== HSPA2 – Heat shock-related 70 kDa protein 2, Bos taurus [P34933] ==

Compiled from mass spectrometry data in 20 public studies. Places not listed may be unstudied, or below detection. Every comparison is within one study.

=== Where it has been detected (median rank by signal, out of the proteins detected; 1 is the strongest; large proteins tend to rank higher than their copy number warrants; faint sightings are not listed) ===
4-6 cell embryo  #52 of 1600 (1 study)
embryo  #59 of 1700 (1 study)
8-12 cell embryo  #64 of 1600 (1 study)
rumen wall  #63 of 560 (1 study)
liver  #120 of 720 (1 study)
oocytes  #150 of 700 (2 studies, 100 to 200)
sperm  #250 of 1700 (3 studies, 180 to 270)
blastocyst  #410 of 2200 (2 studies, 110 to 700)
testis  #620 of 4400 (1 study)
kidney  #710 of 5200 (1 study)
milk  #220 of 400 (1 study)
submandibular gland  #840 of 3100 (1 study)
rumen epithelium  #850 of 3000 (1 study)
anterior pituitary  #980 of 3800 (1 study)
arcuate nucleus  #1200 of 4300 (1 study)
MDBK cells  #1200 of 3100 (1 study)
corpus luteum  #880 of 1700 (1 study)
MDBK cells (Bos taurus with Caprine alphaherpesvirus 1)  #1200 of 3100 (1 study)
myoblasts  #2100 of 4800 (1 study)

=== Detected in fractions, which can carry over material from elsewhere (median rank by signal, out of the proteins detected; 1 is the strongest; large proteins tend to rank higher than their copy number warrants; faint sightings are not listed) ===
ovarian medulla, decellularized extracellular matrix  #200 of 2200 (1 study)
endometrium, decellularized extracellular matrix  #230 of 1900 (1 study)
ovarian cortex, decellularized extracellular matrix  #310 of 1900 (1 study)
oviduct, decellularized extracellular matrix  #350 of 2500 (1 study)
seminal plasma, extracellular vesicles  #320 of 1800 (1 study)

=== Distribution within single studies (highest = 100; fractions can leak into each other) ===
ovarian medulla decellularized extracellular matrix 100, endometrium decellularized extracellular matrix 70, ovarian cortex decellularized extracellular matrix 60, oviduct decellularized extracellular matrix 44

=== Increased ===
estrous cycle day 8-12 vs day 5-7, in corpus luteum of German Fleckvieh dairy cows: 1.9-fold (n=8)
pregnancy month 1-2 vs estrous cycle day 8-12, in corpus luteum of German Fleckvieh dairy cows: 1.6-fold (n=8)
conventional differentiation medium vs undifferentiated myoblasts in myoblast medium, in primary bovine myoblast lines derived from skeletal muscle and expanded in culture: 1.6-fold (n=2)

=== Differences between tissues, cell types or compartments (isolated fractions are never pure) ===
endometrium vs oviduct, in Bos taurus decellularized extracellular matrix: 1.5-fold higher (n=10)
ovarian cortex vs ovarian medulla, in Bos taurus decellularized extracellular matrix: 1.6-fold lower (n=10)